Oryza sativa Expressed protein (OSJNBb0021G19.12)

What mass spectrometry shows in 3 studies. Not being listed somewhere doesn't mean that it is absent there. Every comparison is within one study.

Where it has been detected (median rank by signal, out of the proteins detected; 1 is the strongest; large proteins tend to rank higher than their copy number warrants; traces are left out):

* seedling	no. 1500 of 4200 (1 study)
* seed	no. 2600 of 6000 (1 study)
* leaf	no. 3300 of 7700 (2 studies, 2900 to 3700)